## Mus musculus Max dimerization protein 4 (Mxd4)

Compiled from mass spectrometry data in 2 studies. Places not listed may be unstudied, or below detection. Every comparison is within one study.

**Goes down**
- TLR9 ligand added vs none, in wild-type B cells stimulated with anti-IgM and anti-CD40 — splenic CD23+ B cells from mice, purified and stimulated in vitro — 2.4-fold (n=4)
- TLR9 ligand added vs none, in Rock1 knockout B cells stimulated with anti-IgM and anti-CD40 — splenic CD23+ B cells from mice, purified and stimulated in vitro — 1.6-fold (n=4)

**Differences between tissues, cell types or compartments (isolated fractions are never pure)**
- lung vs liver — Mus musculus membranes — 4.2-fold lower (n=3)